**Azotobacter vinelandii rpmD 50S ribosomal protein L30**

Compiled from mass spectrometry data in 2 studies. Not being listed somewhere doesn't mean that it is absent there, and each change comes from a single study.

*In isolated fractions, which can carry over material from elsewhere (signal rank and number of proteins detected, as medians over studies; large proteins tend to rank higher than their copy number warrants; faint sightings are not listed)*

  cultured cells, outer membrane: #20 of 430 (1 study)
  cultured cells, cytoplasm: #200 of 750 (1 study)
  cultured cells, partially purified extract: #280 of 1300 (1 study)